# NIPSNAP1 – NIPSNAP domain-containing protein, Gallus gallus [A0A1D5NYA0]

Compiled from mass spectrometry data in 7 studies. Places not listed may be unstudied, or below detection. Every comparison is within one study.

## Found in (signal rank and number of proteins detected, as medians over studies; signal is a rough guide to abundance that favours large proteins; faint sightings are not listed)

* liver | rank 480 of 3300 (2 studies, 340 to 620)
* brain | rank 2400 of 6300 (1 study)
* midbrain | rank 2600 of 5800 (1 study)
* chondrogenic micromass culture | rank 3500 of 5900 (1 study)
* DT40 cells | rank 3900 of 6100 (1 study)

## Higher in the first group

* chondrogenic micromass cultures from chicken embryonic limb bud chondroprogenitor cells; day 6 vs day 1 of chondrogenic culture: 1.6x (n=3)

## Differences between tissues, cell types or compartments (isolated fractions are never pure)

* Gallus gallus embryo cells; migrasomes (trypsin) vs cell body: 2.3x higher (n=2)